Small molecules identified in Pseudomonas aeruginosa PAO1 phzF2 transposon mutant cultures

Pseudomonas aeruginosa makes phenazines, redox-active pigments such as phenazine-1-carboxylic acid and pyocyanin, using two nearly identical gene clusters, phz1 and phz2. PhzF2 is an enzyme of the phz2 cluster that acts early in building the phenazine ring. These cultures carry a transposon insertion in phzF2 in the PAO1 background, and their extracts were profiled by LC-MS/MS, with compounds named by matching fragment spectra to reference libraries.

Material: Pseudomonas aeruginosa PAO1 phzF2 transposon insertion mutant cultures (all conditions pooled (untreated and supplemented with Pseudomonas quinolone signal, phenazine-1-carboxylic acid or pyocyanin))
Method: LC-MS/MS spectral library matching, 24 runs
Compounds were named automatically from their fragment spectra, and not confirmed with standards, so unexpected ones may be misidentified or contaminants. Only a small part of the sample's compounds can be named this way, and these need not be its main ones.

molecule	runs_seen_in
1-Acetyl-beta-carboline	23/24
HHQ	23/24
Phenazine-1-carboxamide	23/24
Lumichrome	15/24
Cyclo(Trp-Pro)	4/24

Phenazine-1-carboxamide, a phenazine that PhzH makes from phenazine-1-carboxylic acid, was found in nearly every run, though some of the pooled cultures were supplemented with phenazine-1-carboxylic acid, so its presence does not show that phenazine biosynthesis is intact. HHQ (2-heptyl-4-quinolone) is the direct precursor of the Pseudomonas quinolone signal in the pqs quorum-sensing system. The beta-carboline alkaloid and the tryptophan-proline diketopiperazine are tryptophan-derived products that have been reported from bacterial cultures.